Title: Immunoglobulin kappa variable 5-39 (Igkv5-39) in Mus musculus

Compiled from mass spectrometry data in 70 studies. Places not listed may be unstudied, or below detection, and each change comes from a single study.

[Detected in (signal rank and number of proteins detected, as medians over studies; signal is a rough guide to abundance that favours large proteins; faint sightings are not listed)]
* thoracic aorta	#240 of 7900 (1 study)
* afferent mesenteric lymph	#77 of 330 (1 study)
* blood plasma (Mus musculus with Candida albicans)	#110 of 450 (1 study)
* blood plasma	#120 of 390 (8 studies, middle half 100 to 120)
* peritoneal fluid	#74 of 160 (1 study)
* bloodstream-form parasites (Trypanosoma brucei brucei with Mus musculus)	#480 of 5300 (1 study)
* efferent mesenteric lymph	#160 of 350 (1 study)
* cerebrospinal fluid	#460 of 1900 (3 studies, 300 to 530)
* intestine	#1400 of 7800 (2 studies, 1300 to 1400)
* urine	#390 of 640 (1 study)
* cornea (Mus musculus with Homo sapiens)	#460 of 830 (1 study)
* aorta	#980 of 3200 (4 studies, 840 to 1500)
* glomerulus	#1500 of 7400 (2 studies, 660 to 2400)
* synovial fluid	#910 of 2000 (1 study)
* heart	#1700 of 4900 (10 studies, middle half 1100 to 2300)
* skin	#1900 of 5400 (2 studies, 930 to 2900)
* intestinal epithelial cells	#2300 of 7300 (1 study)
* kidney glomerulus	#2900 of 8800 (1 study)
* stomach	#2800 of 8000 (2 studies, 2100 to 3600)
* lung	#2700 of 7100 (6 studies, 1200 to 3000)
* kidney	#2900 of 7900 (5 studies, 1700 to 7300)
* adipose tissue	#2800 of 6500 (1 study)
* right ventricle	#2100 of 3500 (2 studies, 1200 to 3000)
* left ventricle	#2100 of 3400 (2 studies, 1200 to 3000)
* gonadal white adipocytes	#3400 of 7600 (1 study)
* liver	#3100 of 5700 (15 studies, middle half 2100 to 3800)
* hippocampus	#3600 of 6800 (1 study)
* testis	#4600 of 9600 (2 studies, 2100 to 7100)
* cortex	#4400 of 6700 (1 study)
* brain	#5200 of 8300 (1 study)
* glomeruli	#6600 of 9700 (1 study)

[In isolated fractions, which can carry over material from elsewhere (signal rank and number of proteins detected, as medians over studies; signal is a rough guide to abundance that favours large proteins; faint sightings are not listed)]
* blood serum, chylomicrons	#75 of 320 (1 study)
* Engelbreth-Holm-Swarm sarcoma, extracellular matrix	#220 of 1600 (1 study)
* blood serum, VLDL	#170 of 960 (1 study)
* blood serum, HDL	#140 of 610 (1 study)
* tail tendon, soluble fraction	#550 of 2600 (1 study)

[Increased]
* high-fat diet vs regular chow diet, 3 months [aorta of Ldlr-deficient mice]: 2.1-fold (n=4)
* high-fat diet vs regular chow diet, 6 months [aorta of Ldlr-deficient mice]: 4.5-fold (n=4)
* high-fat diet vs chow diet, both without exercise [blood plasma of male C57BL/6J mice]: 1.8-fold (n=11)
* 12 days after Trypanosoma brucei brucei infection vs before infection, in control Black mice [blood plasma of C57BL/6 (Black) mice]: 3.1-fold (n=3)
* 12 days after Trypanosoma brucei brucei infection vs before infection, in haptoglobin-knockout mice [blood plasma of haptoglobin-knockout mice]: 6.9-fold (n=3)
* cerulein-induced acute pancreatitis vs sham [pancreas of mice]: 2.2-fold (n=6)
* 4 weeks vs 1 week of age [spleen of C57BL/6J mice]: 2.5-fold (n=10)
* smooth muscle-specific LRP1 knockout vs wild type [superior mesenteric artery of 14-week-old mice]: quantified only in LRP1 knockout (n=4)

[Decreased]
* pexidartinib (PLX3397) microglia depletion vs untreated control [cerebrospinal fluid of 3-month-old C57BL/6J mice]: 1.7-fold (n=9)
* infection with Citrobacter rodentium lacking Map and EspF vs uninfected [intestinal epithelial cells isolated from the colon of mice]: 2.4-fold (n=2)
* 4 weeks vs 1 week of age [kidney of C57BL/6J mice]: quantified only in 1 week (n=10)

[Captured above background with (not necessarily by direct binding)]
* anti-TPR IP vs control rabbit serum IP [immunoprecipitates from wild-type E16.5 foetal testes of mice]: 2.5-fold (n=3)